RPL30 – Large ribosomal subunit protein eL30 in Oryctolagus cuniculus

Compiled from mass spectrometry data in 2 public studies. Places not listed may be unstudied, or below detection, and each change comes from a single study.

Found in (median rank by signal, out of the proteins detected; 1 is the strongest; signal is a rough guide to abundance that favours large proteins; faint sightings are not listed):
liver (Oryctolagus cuniculus with Rabbit haemorrhagic disease virus)	rank 300 of 1200 (1 study)
liver	rank 400 of 1100 (1 study)
heart left ventricle	rank 1300 of 4300 (1 study)